PE 26:0_18:1

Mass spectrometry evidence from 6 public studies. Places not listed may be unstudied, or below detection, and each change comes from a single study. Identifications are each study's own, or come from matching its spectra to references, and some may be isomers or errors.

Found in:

MIA PaCa-2 cells (Homo sapiens) — 2 studies
skeletal muscle (Danio rerio) — 1 study
whole body (Haemonchus contortus) — 1 study
A549 cells (Homo sapiens) — 1 study
A549 cells (Homo sapiens with Rickettsia parkeri) — 1 study
RCC4 cells (Homo sapiens) — 1 study